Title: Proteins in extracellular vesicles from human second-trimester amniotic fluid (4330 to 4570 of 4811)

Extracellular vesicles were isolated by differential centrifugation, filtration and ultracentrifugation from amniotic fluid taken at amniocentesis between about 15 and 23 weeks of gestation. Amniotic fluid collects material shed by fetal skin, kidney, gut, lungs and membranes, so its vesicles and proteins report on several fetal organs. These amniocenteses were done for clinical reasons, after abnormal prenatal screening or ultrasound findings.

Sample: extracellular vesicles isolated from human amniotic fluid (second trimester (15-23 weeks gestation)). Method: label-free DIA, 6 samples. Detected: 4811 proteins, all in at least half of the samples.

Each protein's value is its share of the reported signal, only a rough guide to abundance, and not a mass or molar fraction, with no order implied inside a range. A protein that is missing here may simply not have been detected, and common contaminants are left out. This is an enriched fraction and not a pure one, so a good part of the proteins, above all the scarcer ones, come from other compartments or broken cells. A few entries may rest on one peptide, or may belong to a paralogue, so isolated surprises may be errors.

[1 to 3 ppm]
ACYP1 (Acylphosphatase-1); ADAMTSL5 (ADAMTS-like protein 5): usual location: secreted and extracellular space; ADGRA3 (Adhesion G protein-coupled receptor A3): usual location: membrane; AGAP3/AGAP1 (Arf-GAP with GTPase, ANK repeat and PH domain-containing protein 3): usual location: cytoplasm; AIF1L (Allograft inflammatory factor 1-like): usual location: cytoplasm and cytoskeleton; ALDH3A1 (Aldehyde dehydrogenase, dimeric NADP-preferring): usual location: cytoplasm; ANAPC5 (Anaphase-promoting complex subunit 5): usual location: nucleus and cytoplasm; ANKRD28 (Serine/threonine-protein phosphatase 6 regulatory ankyrin repeat subunit A): usual location: nucleus and nucleoplasm; APIP (Methylthioribulose-1-phosphate dehydratase): usual location: cytoplasm; ARSK (Arylsulfatase K): usual location: secreted and lysosome; ART3 (Ecto-ADP-ribosyltransferase 3): usual location: cell membrane; B4GALT5/B4GALT6 (Beta-1,4-galactosyltransferase 5): usual location: Golgi; BBS5 (BBSome complex member BBS5): usual location: cell projection and cilium membrane; BCCIP (BRCA2 and CDKN1A-interacting protein): usual location: nucleus and cytoplasm; BIN3 (Bridging integrator 3): usual location: cytoplasm and cytoskeleton; BIRC6 (Dual E2 ubiquitin-conjugating enzyme/E3 ubiquitin-protein ligase BIRC6): usual location: Golgi and endosome; BMP4 (Bone morphogenetic protein 4): usual location: secreted and extracellular space; BMP6 (Bone morphogenetic protein 6): usual location: secreted; BPIFB6 (BPI fold-containing family B member 6): usual location: secreted; BRAF (Serine/threonine-protein kinase B-raf): usual location: nucleus and cytoplasm.
BRI3BP (BRI3-binding protein): usual location: mitochondrion; BRIX1 (Ribosome biogenesis protein BRX1 homolog): usual location: nucleus and nucleolus; BYSL (Bystin): usual location: cytoplasm and nucleus; C17orf75 (Protein Njmu-R1): usual location: Golgi and cytoplasmic vesicle; CA11 (Carbonic anhydrase-related protein 11): usual location: secreted; CALU (Calumenin): usual location: endoplasmic reticulum and Golgi; CARD18 (Caspase recruitment domain-containing protein 18); CCDC22 (Coiled-coil domain-containing protein 22): usual location: endosome and cytoplasm; CCDC50 (Coiled-coil domain-containing protein 50): usual location: cytoplasm; CDA (Cytidine deaminase); CDC16 (Cell division cycle protein 16 homolog): usual location: cytoplasm and cytoskeleton; CEP55 (Centrosomal protein of 55 kDa): usual location: cytoplasm and cytoskeleton; CLASP1 (CLIP-associating protein 1): usual location: cytoplasm and cytoskeleton; CLDN10 (Claudin-10): usual location: cell junction and tight junction; CLN3 (Battenin): usual location: lysosome and late endosome; CNTNAP4 (Contactin-associated protein-like 4): usual location: presynaptic cell membrane; COG1 (Conserved oligomeric Golgi complex subunit 1): usual location: Golgi; CPTP (Ceramide-1-phosphate transfer protein): usual location: cytoplasm and cytosol; CRAT (Carnitine O-acetyltransferase): usual location: endoplasmic reticulum and peroxisome; CTSO (Cathepsin O): usual location: lysosome.
CTSS (Cathepsin S): usual location: lysosome and secreted; CYC1 (Cytochrome c1, heme protein, mitochondrial): usual location: mitochondrion; CYP2S1 (Cytochrome P450 2S1): usual location: endoplasmic reticulum and microsome membrane; CYP4A11 (Cytochrome P450 4A11): usual location: endoplasmic reticulum and microsome membrane; DAGLB (Diacylglycerol lipase-beta): usual location: cell membrane; DARS2 (Aspartate--tRNA ligase, mitochondrial): usual location: mitochondrion; DBT (Lipoamide acyltransferase component of branched-chain alpha-keto acid dehydrogenase complex, mitochondrial): usual location: mitochondrion; DCAF11 (DDB1- and CUL4-associated factor 11); DCDC2 (Doublecortin domain-containing protein 2): usual location: cell projection and cilium; DCTPP1 (dCTP pyrophosphatase 1): usual location: mitochondrion and nucleus; DDX3Y (ATP-dependent RNA helicase DDX3Y): usual location: cytoplasm and nucleus; DIDO1 (Death-inducer obliterator 1): usual location: cytoplasm and nucleus; DLG1 (Disks large homolog 1): usual location: cell membrane and basolateral cell membrane; DNAH5 (Dynein axonemal heavy chain 5): usual location: cytoplasm and cytoskeleton; DNAJB13 (DnaJ homolog subfamily B member 13): usual location: cell projection and cilium; DYNC2I1 (Cytoplasmic dynein 2 intermediate chain 1): usual location: cell projection and cilium; EBP (3-beta-hydroxysteroid-Delta(8),Delta(7)-isomerase): usual location: endoplasmic reticulum and nucleus; ELP2 (Elongator complex protein 2): usual location: cytoplasm and nucleus; EPB41L4B (Band 4.1-like protein 4B): usual location: cytoplasm and cell junction; ERMP1 (Endoplasmic reticulum metallopeptidase 1): usual location: endoplasmic reticulum.
FAM20B (Glycosaminoglycan xylosylkinase): usual location: Golgi; FAM98B (Protein FAM98B): usual location: nucleus and cytoplasm; FCHSD1 (F-BAR and double SH3 domains protein 1): usual location: cytoplasm and perikaryon; FGFBP1 (Fibroblast growth factor-binding protein 1): usual location: secreted and extracellular space; FHAD1 (Forkhead-associated domain-containing protein 1): usual location: cell projection and cilium; FHIT (Bis(5'-adenosyl)-triphosphatase): usual location: cytoplasm and mitochondrion; FUOM (Fucose mutarotase); GCGR (Glucagon receptor): usual location: cell membrane; GDPGP1 (GDP-D-glucose phosphorylase 1): usual location: cytoplasm; GEMIN5 (Gem-associated protein 5): usual location: nucleus and nucleoplasm; GFOD2 (Glucose-fructose oxidoreductase domain-containing protein 2): usual location: secreted and extracellular space; GPT (Alanine aminotransferase 1): usual location: cytoplasm; GSTZ1 (Maleylacetoacetate isomerase): usual location: cytoplasm; HBS1L (HBS1-like protein): usual location: cytoplasm; HK2 (Hexokinase-2): usual location: mitochondrion and cytoplasm; HMGCS2 (Hydroxymethylglutaryl-CoA synthase, mitochondrial): usual location: mitochondrion; HOOK3 (Protein Hook homolog 3): usual location: cytoplasm and cytoskeleton; HSPB8 (Heat shock protein beta-8): usual location: cytoplasm and nucleus; IFI30 (Gamma-interferon-inducible lysosomal thiol reductase): usual location: secreted and lysosome; IFI35 (Interferon-induced 35 kDa protein): usual location: cytoplasm and nucleus.
IGBP1 (Immunoglobulin-binding protein 1): usual location: cytoplasm; IGLV10-54 (Immunoglobulin lambda variable 10-54): usual location: secreted and cell membrane; IMPACT (Protein IMPACT): usual location: cytoplasm; INA (Alpha-internexin); INPP4B (Inositol polyphosphate 4-phosphatase type II); IQSEC1 (IQ motif and SEC7 domain-containing protein 1): usual location: cytoplasm and nucleus; IVD (Isovaleryl-CoA dehydrogenase, mitochondrial): usual location: mitochondrion; JAG1 (Protein jagged-1): usual location: membrane and cell membrane; KCMF1 (E3 ubiquitin-protein ligase KCMF1): usual location: cytoplasm and late endosome; KIF14 (Kinesin-like protein KIF14): usual location: nucleus and cytoplasm; KLHDC8B (Kelch domain-containing protein 8B): usual location: cytoplasm and midbody; KPNA1 (Importin subunit alpha-5): usual location: cytoplasm and nucleus; KSR1 (Kinase suppressor of Ras 1): usual location: cytoplasm and membrane; KYAT1 (Kynurenine--oxoglutarate transaminase 1): usual location: cytoplasm and cytosol; LACTB (Serine beta-lactamase-like protein LACTB, mitochondrial): usual location: mitochondrion; LARGE2 (Xylosyl- and glucuronyltransferase LARGE2): usual location: Golgi; LARP4B (La-related protein 4B): usual location: cytoplasm and cytosol; LNX1 (E3 ubiquitin-protein ligase LNX): usual location: cytoplasm; MACF1 (Microtubule-actin cross-linking factor 1, isoforms 1/2/3/4/5): usual location: cytoplasm and cytoskeleton; MAEA (E3 ubiquitin-protein transferase MAEA): usual location: cytoplasm and nucleus.
MAP1B (Microtubule-associated protein 1B): usual location: cytoplasm and cytoskeleton; MAP2K7 (Dual specificity mitogen-activated protein kinase kinase 7): usual location: nucleus and cytoplasm; MAPRE2 (Microtubule-associated protein RP/EB family member 2): usual location: cytoplasm and cytoskeleton; MCAM (Cell surface glycoprotein MUC18): usual location: membrane; MFSD10 (Major facilitator superfamily domain-containing protein 10): usual location: nucleus and cell membrane; MMP1 (Interstitial collagenase): usual location: secreted and extracellular space; MMP9 (Matrix metalloproteinase-9): usual location: secreted and extracellular space; MRE11 (Double-strand break repair protein MRE11): usual location: nucleus and chromosome; MRPS34 (Small ribosomal subunit protein mS34): usual location: mitochondrion; MTARC2 (Mitochondrial amidoxime reducing component 2): usual location: mitochondrion and peroxisome; MTMR10 (Myotubularin-related protein 10); MTMR11 (Myotubularin-related protein 11); MTREX (Exosome RNA helicase MTR4): usual location: nucleus and nucleoplasm; NAA20 (N-alpha-acetyltransferase 20): usual location: cytoplasm and nucleus; NCDN (Neurochondrin): usual location: cytoplasm and cytosol; NCKIPSD (NCK-interacting protein with SH3 domain): usual location: nucleus; NDUFA13 (NADH dehydrogenase [ubiquinone] 1 alpha subcomplex subunit 13): usual location: mitochondrion and nucleus; NLRP10 (NACHT, LRR and PYD domains-containing protein 10): usual location: cytoplasm and cell membrane; NUDT9 (ADP-ribose pyrophosphatase, mitochondrial): usual location: mitochondrion; NUMA1 (Nuclear mitotic apparatus protein 1): usual location: nucleus and nucleoplasm.
NUP107 (Nuclear pore complex protein Nup107): usual location: nucleus and nuclear pore complex; NUP155 (Nuclear pore complex protein Nup155): usual location: nucleus and nuclear pore complex; NUP160 (Nuclear pore complex protein Nup160): usual location: nucleus and nuclear pore complex; NUP210 (Nuclear pore membrane glycoprotein 210): usual location: nucleus and nuclear pore complex; OARD1 (ADP-ribose glycohydrolase OARD1): usual location: nucleus and nucleoplasm; OPA1 (Dynamin-like GTPase OPA1, mitochondrial): usual location: mitochondrion; OSMR (Oncostatin-M-specific receptor subunit beta): usual location: membrane; PAH (Phenylalanine-4-hydroxylase); PAK6 (Serine/threonine-protein kinase PAK 6): usual location: cytoplasm and nucleus; PARP4 (Protein mono-ADP-ribosyltransferase PARP4): usual location: cytoplasm and nucleus; PARVB (Beta-parvin): usual location: cell junction and focal adhesion; PC (Pyruvate carboxylase, mitochondrial): usual location: mitochondrion; PCDHGA10 (Protocadherin gamma-A10): usual location: cell membrane; PCNX4 (Pecanex-like protein 4): usual location: membrane; PCYT1A (Choline-phosphate cytidylyltransferase A): usual location: cytoplasm and cytosol; PDCD5 (Programmed cell death protein 5); PDE8A (High affinity cAMP-specific and IBMX-insensitive 3',5'-cyclic phosphodiesterase 8A); PDLIM2 (PDZ and LIM domain protein 2): usual location: cytoplasm and nucleus; PDLIM7 (PDZ and LIM domain protein 7): usual location: cytoplasm and cytoskeleton; PFDN6 (Prefoldin subunit 6).
PHIP/BRWD1 (PH-interacting protein): usual location: nucleus; PHYHIP (Phytanoyl-CoA hydroxylase-interacting protein); PIEZO1 (Piezo-type mechanosensitive ion channel component 1): usual location: endoplasmic reticulum and cell membrane; PIK3C3 (Phosphatidylinositol 3-kinase catalytic subunit type 3): usual location: midbody and late endosome; PIK3CA (Phosphatidylinositol 4,5-bisphosphate 3-kinase catalytic subunit alpha isoform); PLA2G4B (Cytosolic phospholipase A2 beta): usual location: cytoplasm and cytosol; PLCB4 (1-phosphatidylinositol 4,5-bisphosphate phosphodiesterase beta-4): usual location: cell membrane; PLIN5 (Perilipin-5): usual location: lipid droplet and cytoplasm; POFUT1 (GDP-fucose protein O-fucosyltransferase 1): usual location: endoplasmic reticulum; PPIF (Peptidyl-prolyl cis-trans isomerase F, mitochondrial): usual location: mitochondrion; PRKCSH (Glucosidase 2 subunit beta): usual location: endoplasmic reticulum; PRSS22 (Brain-specific serine protease 4): usual location: secreted; PTPRE (Receptor-type tyrosine-protein phosphatase epsilon): usual location: cell membrane and cytoplasm; PURB (Transcriptional regulator protein Pur-beta): usual location: nucleus; PWP1 (Periodic tryptophan protein 1 homolog): usual location: nucleus and nucleolus; RAB3GAP1 (Rab3 GTPase-activating protein catalytic subunit): usual location: cytoplasm and endoplasmic reticulum; RARRES2 (Retinoic acid receptor responder protein 2): usual location: secreted; RASA4B/RASA4 (Ras GTPase-activating protein 4B): usual location: cytoplasm and cytosol; RCN1 (Reticulocalbin-1): usual location: endoplasmic reticulum; RIGI (Antiviral innate immune response receptor RIG-I): usual location: cytoplasm and cell projection.
RIN1 (Ras and Rab interactor 1): usual location: cytoplasm and membrane; RIPOR2 (Rho family-interacting cell polarization regulator 2): usual location: cytoplasm and cytoskeleton; RND3 (Rho-related GTP-binding protein RhoE): usual location: Golgi; RNF167 (E3 ubiquitin-protein ligase RNF167): usual location: lysosome and endosome membrane; RRBP1 (Ribosome-binding protein 1): usual location: endoplasmic reticulum; SCGB1A1 (Uteroglobin): usual location: secreted; SDC2 (Syndecan-2): usual location: membrane; SEMA3D (Semaphorin-3D): usual location: secreted; SEPHS1 (Selenide, water dikinase 1): usual location: cell membrane and nucleus; SERBP1 (SERPINE1 mRNA-binding protein 1): usual location: cytoplasm and nucleus; SERPINA11 (Serpin A11): usual location: secreted; SERPINA12 (Serpin A12): usual location: secreted; SESN2 (Sestrin-2): usual location: cytoplasm; SFXN1 (Sideroflexin-1): usual location: mitochondrion; SGPL1 (Sphingosine-1-phosphate lyase 1): usual location: endoplasmic reticulum; SH2D4A (SH2 domain-containing protein 4A): usual location: cytoplasm; SH3GL2 (Endophilin-A1): usual location: cytoplasm and membrane; SHH (Sonic hedgehog protein): usual location: endoplasmic reticulum and Golgi; SLC1A3 (Excitatory amino acid transporter 1): usual location: cell membrane; SLC25A6 (ADP/ATP translocase 3): usual location: mitochondrion and membrane.
SLC35F2 (Solute carrier family 35 member F2): usual location: membrane; SLC35F6 (Solute carrier family 35 member F6): usual location: mitochondrion and lysosome; SLC39A10 (Zinc transporter ZIP10): usual location: cell membrane and apical cell membrane; SLC39A5 (Zinc transporter ZIP5): usual location: basolateral cell membrane; SLC4A1 (Band 3 anion transport protein): usual location: cell membrane and basolateral cell membrane; SMARCD2 (SWI/SNF-related matrix-associated actin-dependent regulator of chromatin subfamily D member 2): usual location: nucleus; SMTN (Smoothelin): usual location: cytoplasm and cytoskeleton; SNU13 (NHP2-like protein 1): usual location: nucleus and nucleolus; SOWAHA (Ankyrin repeat domain-containing protein SOWAHA); SPARCL1 (SPARC-like protein 1): usual location: secreted and extracellular space; SPATA33 (Spermatogenesis-associated protein 33): usual location: cytoplasm and cytosol; SPCS2 (Signal peptidase complex subunit 2): usual location: endoplasmic reticulum; SPRYD7 (SPRY domain-containing protein 7); SRR (Serine racemase); SRRT (Serrate RNA effector molecule homolog): usual location: nucleus and nucleoplasm; SRSF2 (Serine/arginine-rich splicing factor 2): usual location: nucleus and nucleoplasm; ST6GALNAC2 (Alpha-N-acetylgalactosaminide alpha-2,6-sialyltransferase 2): usual location: Golgi; STEAP1 (STEAP1 protein): usual location: endosome membrane and cell membrane; STK38L (Serine/threonine-protein kinase 38-like): usual location: cytoplasm and cytoskeleton; SUSD6 (Sushi domain-containing protein 6): usual location: membrane.
SVOPL (Putative transporter SVOPL): usual location: membrane; SYN2 (Synapsin-2): usual location: synapse; TAB1 (TGF-beta-activated kinase 1 and MAP3K7-binding protein 1): usual location: cytoplasm and cytosol; TACC2 (Transforming acidic coiled-coil-containing protein 2): usual location: cytoplasm and nucleus; TBC1D13 (TBC1 domain family member 13): usual location: membrane and cytoplasm; TBC1D22A (TBC1 domain family member 22A); TBC1D9 (TBC1 domain family member 9); TGOLN2 (Trans-Golgi network integral membrane protein 2): usual location: cell membrane and Golgi; THUMPD1 (THUMP domain-containing protein 1); TLNRD1 (Talin rod domain-containing protein 1); TMEM106A (Transmembrane protein 106A): usual location: cell membrane; TMEM125 (Transmembrane protein 125): usual location: membrane; TMEM165 (Putative divalent cation/proton antiporter TMEM165): usual location: Golgi; TMEM219 (Insulin-like growth factor-binding protein 3 receptor): usual location: cell membrane; TMEM43 (Transmembrane protein 43): usual location: endoplasmic reticulum and nucleus; TMPO (Lamina-associated polypeptide 2, isoform alpha): usual location: nucleus and chromosome; TNK2 (Activated CDC42 kinase 1): usual location: cell membrane and nucleus; TOR1AIP1 (Torsin-1A-interacting protein 1): usual location: nucleus; TP53RK (EKC/KEOPS complex subunit TP53RK): usual location: cytoplasm and nucleus; TPR (Nucleoprotein TPR): usual location: nucleus and nuclear pore complex.
TRAPPC8 (Trafficking protein particle complex subunit 8): usual location: Golgi; TRIM32 (E3 ubiquitin-protein ligase TRIM32): usual location: cytoplasm and mitochondrion; TSC1 (Hamartin): usual location: lysosome and cytoplasm; TTC1 (Tetratricopeptide repeat protein 1); TTC8 (Tetratricopeptide repeat protein 8): usual location: cytoplasm and cytoskeleton; UBAP1 (Ubiquitin-associated protein 1): usual location: cytoplasm and cytosol; UBE2H (Ubiquitin-conjugating enzyme E2 H); UBQLN2 (Ubiquilin-2): usual location: cytoplasm and nucleus; UQCRB (Cytochrome b-c1 complex subunit 7): usual location: mitochondrion; USP47 (Ubiquitin carboxyl-terminal hydrolase 47): usual location: cytoplasm; VANGL1 (Vang-like protein 1): usual location: cell membrane; VCPIP1 (Deubiquitinating protein VCPIP1): usual location: nucleus and cytoplasm; VPS33B (Vacuolar protein sorting-associated protein 33B): usual location: late endosome membrane and lysosome; VPS8 (Vacuolar protein sorting-associated protein 8 homolog): usual location: early endosome; WDR12 (Ribosome biogenesis protein WDR12): usual location: nucleus and nucleolus; WDR20 (WD repeat-containing protein 20): usual location: cytoplasm and nucleus; WDR45B (WD repeat domain phosphoinositide-interacting protein 3): usual location: preautophagosomal structure and lysosome; XPO4 (Exportin-4): usual location: cytoplasm and nucleus; XYLT2 (Xylosyltransferase 2): usual location: Golgi and secreted; ZFYVE21 (Zinc finger FYVE domain-containing protein 21): usual location: cell junction and focal adhesion.
ZFYVE26 (Zinc finger FYVE domain-containing protein 26): usual location: cytoplasm and cytoskeleton.